Sus scrofa CTNNA1 – Catenin alpha 1 [F1RGJ2]

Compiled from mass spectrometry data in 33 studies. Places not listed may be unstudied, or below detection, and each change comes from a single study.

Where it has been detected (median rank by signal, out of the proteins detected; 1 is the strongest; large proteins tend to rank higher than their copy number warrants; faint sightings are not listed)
  anterior pituitary cells	rank 41 of 6400 (1 study)
  lung lower lobe	rank 190 of 3200 (1 study)
  lung upper lobe	rank 190 of 2900 (1 study)
  endometrium	rank 260 of 5100 (1 study)
  pancreatic ductal organoids	rank 350 of 8300 (1 study)
  kidney	rank 220 of 3300 (1 study)
  IPEC-J2 cells	rank 230 of 2000 (1 study)
  lung	rank 350 of 4600 (1 study)
  lung	rank 350 of 4200 (2 studies, 240 to 460)
  left ventricle	rank 390 of 5000 (1 study)
  jejunum	rank 370 of 3500 (1 study)
  IPEC-J2 cells (Sus scrofa with Salmonella enterica)	rank 290 of 2100 (1 study)
  glomerulus	rank 240 of 1400 (1 study)
  stomach fundus	rank 320 of 2400 (1 study)
  right atrium	rank 470 of 5200 (1 study)
  bladder urothelium	rank 150 of 490 (1 study)
  cecum	rank 410 of 3500 (1 study)
  right ventricle	rank 500 of 5000 (1 study)
  pancreas	rank 600 of 6500 (2 studies, 580 to 620)
  left atrium	rank 550 of 5200 (1 study)
  ileum	rank 470 of 3300 (1 study)
  stomach pylorus	rank 470 of 3000 (1 study)
  duodenum	rank 500 of 3500 (1 study)
  jejunum (Sus scrofa domesticus with Porcine epidemic diarrhea virus)	rank 320 of 1300 (1 study)
  jejunum	rank 330 of 1300 (1 study)
  distal colon	rank 520 of 3200 (1 study)
  heart	rank 470 of 2400 (1 study)
  breast	rank 450 of 2200 (1 study)
  heart left ventricle	rank 520 of 2400 (2 studies, 410 to 620)
  heart	rank 400 of 1400 (1 study)
  caudate nucleus	rank 780 of 5100 (1 study)
  proximal colon	rank 700 of 3500 (1 study)
  liver	rank 760 of 3700 (2 studies, 540 to 980)
  airway leukocytes	rank 720 of 2400 (1 study)
  vocal fold	rank 640 of 1600 (1 study)
  cerebral cortex	rank 1100 of 4600 (1 study)
  pituitary gland	rank 1300 of 6400 (1 study)
  granulosa cells	rank 1200 of 3700 (2 studies, 420 to 1900)
  skeletal muscle	rank 1100 of 3000 (1 study)
  artery	rank 1200 of 2100 (1 study)
  longissimus dorsi muscle	rank 2300 of 5100 (1 study)

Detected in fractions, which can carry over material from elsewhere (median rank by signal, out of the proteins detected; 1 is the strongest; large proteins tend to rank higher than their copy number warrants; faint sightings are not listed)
  gastric parietal cells, stimulation-associated vesicles	rank 25 of 2400 (1 study)
  gastric parietal cells, tubulovesicles	rank 50 of 2400 (1 study)
  blood plasma, depleted of abundant proteins	rank 110 of 1100 (1 study)
  heart, extracellular matrix	rank 140 of 530 (1 study)

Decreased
  abdominal sepsis with early APRV vs sham laparotomy [blood plasma of female Yorkshire pigs depleted of abundant proteins, 36 h into the experiment]: 2× (n=4)
  6 months vs 0 months old, large-body Lijiang pigs [longissimus dorsi muscle of large-body Lijiang pigs]: 2.3× (n=3)
  6 months vs 0 months old, small-body Lijiang pigs [longissimus dorsi muscle of small-body Lijiang pigs]: 1.6× (n=3)